## Trypanosoma cruzi Tc00.1047053509045.20, Co-chaperone GrpE, putative

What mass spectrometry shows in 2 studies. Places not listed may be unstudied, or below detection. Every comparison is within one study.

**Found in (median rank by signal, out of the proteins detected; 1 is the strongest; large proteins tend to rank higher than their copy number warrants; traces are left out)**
- epimastigotes	#180 of 7500 (1 study)
- amastigotes	#190 of 4700 (1 study)
- cultured cells	#210 of 1900 (1 study)
- trypomastigotes	#300 of 3400 (1 study)
- cultured cells	#240 of 1900 (1 study)